Chlorocebus sabaeus WDR12 (Ribosome biogenesis protein WDR12) [A0A0D9RDD0]

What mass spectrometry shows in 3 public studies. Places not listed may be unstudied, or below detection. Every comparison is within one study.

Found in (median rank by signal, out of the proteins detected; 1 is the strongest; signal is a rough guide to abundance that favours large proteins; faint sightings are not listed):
* COS-7 cells	rank 1800 of 7900 (1 study)
* Vero E6 cells (Chlorocebus sabaeus with Severe acute respiratory syndrome coronavirus 2)	rank 2800 of 5300 (2 studies, 2300 to 3300)
* Vero E6 cells	rank 3500 of 6100 (1 study)